**Cleavage and Polyadenylation Specificity Factor (cpsf-3) in Caenorhabditis elegans**

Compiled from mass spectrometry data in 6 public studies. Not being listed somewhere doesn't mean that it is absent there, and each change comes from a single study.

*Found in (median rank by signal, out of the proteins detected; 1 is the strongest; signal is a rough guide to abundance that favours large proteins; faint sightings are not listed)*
  whole animal; rank 2100 of 5500 (2 studies, 1100 to 3100)
  embryo; rank 1200 of 1900 (1 study)
  whole organism; rank 2500 of 5300 (1 study)
  young adult; rank 3200 of 5200 (2 studies, 2800 to 3500)